# BT_2818 – SusC homolog, Bacteroides thetaiotaomicron [Q8A3Y6]

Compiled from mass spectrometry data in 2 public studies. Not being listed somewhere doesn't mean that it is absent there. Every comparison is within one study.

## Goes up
egg-white protein vs glucose as sole carbon source [Bacteroides thetaiotaomicron VPI-5482 cultures in minimal medium]: quantified only in Egg white (n=3)
mucin vs glucose as sole carbon source [Bacteroides thetaiotaomicron VPI-5482 cultures in minimal medium]: quantified only in Mucin (n=3)
egg-white protein vs yeast protein as sole carbon source [Bacteroides thetaiotaomicron VPI-5482 cultures in minimal medium]: quantified only in Egg white (n=4)

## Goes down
BT1221 (G6PDH) deletion vs wild type [whole cells of Bacteroides thetaiotaomicron VPI-5482]: 2.3-fold (n=6)